## LNP Protein lunapark in Homo sapiens

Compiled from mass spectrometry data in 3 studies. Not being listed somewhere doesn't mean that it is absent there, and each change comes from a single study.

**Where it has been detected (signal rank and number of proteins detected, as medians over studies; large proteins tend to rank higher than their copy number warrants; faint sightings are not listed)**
ReN-derived astrocytes: no. 1200 of 2300 (1 study)

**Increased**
day 4 of differentiation vs day 0 iPSCs — human Ff-I01 iPSCs differentiated into hepatocyte-like cells in 2D culture — 2.8-fold (n=2)
day 7 of differentiation vs day 0 iPSCs — human Ff-I01 iPSCs differentiated into hepatocyte-like cells in 2D culture — 4.5-fold (n=3)
day 9 of differentiation vs day 0 iPSCs — human Ff-I01 iPSCs differentiated into hepatocyte-like cells in 2D culture — 3.8-fold (n=3)
day 11 of differentiation vs day 0 iPSCs — human Ff-I01 iPSCs differentiated into hepatocyte-like cells in 2D culture — 4.6-fold (n=3); this study has 3 more such comparisons
day 59 duct-like organoids vs day 13 pancreatic progenitors — pancreatic cells differentiated in vitro from human embryonic stem cell line HUES8 — 1.5-fold (n=3)